# LOC100791919, Amidophosphoribosyltransferase, Glycine max

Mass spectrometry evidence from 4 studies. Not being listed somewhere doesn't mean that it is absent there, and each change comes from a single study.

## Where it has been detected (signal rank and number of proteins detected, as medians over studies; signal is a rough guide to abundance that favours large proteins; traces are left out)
root — rank 1200 of 5500 (1 study)
alternative protein food — rank 1300 of 4300 (1 study)
seed — rank 1600 of 3500 (1 study)
leaf — rank 3100 of 7200 (1 study)

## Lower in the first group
flooding (2 days) vs non-flooded, in wild type [roots including hypocotyl of 4-day-old soybean seedlings, cultivar Enrei]: 1.6× (n=3)
flooding (2 days) vs non-flooded, in mutant line [roots including hypocotyl of 4-day-old soybean seedlings, flooding-tolerant mutant line]: 1.5× (n=3)